Title: Aedes aegypti 5575238, Heat shock protein 83

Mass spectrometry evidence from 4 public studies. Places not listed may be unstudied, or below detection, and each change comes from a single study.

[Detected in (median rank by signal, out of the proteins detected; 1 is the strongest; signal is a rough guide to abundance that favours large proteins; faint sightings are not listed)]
* testis (Aedes aegypti with Wolbachia pipientis): rank 4 of 2400 (1 study)
* Aag-2 cells (Aedes aegypti with Chikungunya virus): rank 13 of 1300 (1 study)
* Aag-2 cells: rank 14 of 1400 (1 study)
* embryo (Aedes aegypti with Wolbachia pipientis): rank 12 of 1000 (1 study)
* larva: rank 96 of 860 (1 study)
* adult female: rank 140 of 450 (1 study)

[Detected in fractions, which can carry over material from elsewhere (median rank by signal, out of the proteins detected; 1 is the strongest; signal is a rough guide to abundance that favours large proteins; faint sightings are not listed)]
* ovarian follicle, eggshell: rank 58 of 220 (1 study)